XP_005657832.1, septin-7 isoform X5 in Sus scrofa

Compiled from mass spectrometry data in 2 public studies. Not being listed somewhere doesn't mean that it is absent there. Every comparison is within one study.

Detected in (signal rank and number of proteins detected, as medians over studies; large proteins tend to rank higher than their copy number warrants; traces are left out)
heart; no. 610 of 1700 (1 study)
skeletal muscle; no. 700 of 1800 (2 studies, 640 to 760)
skeletal muscle (thigh); no. 690 of 1700 (1 study)
skeletal muscle (upper arm); no. 700 of 1600 (1 study)

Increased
DMD exon 52 deletion vs wild type, younger than 1 week — skeletal muscle of domestic pigs — 1.7-fold (n=4)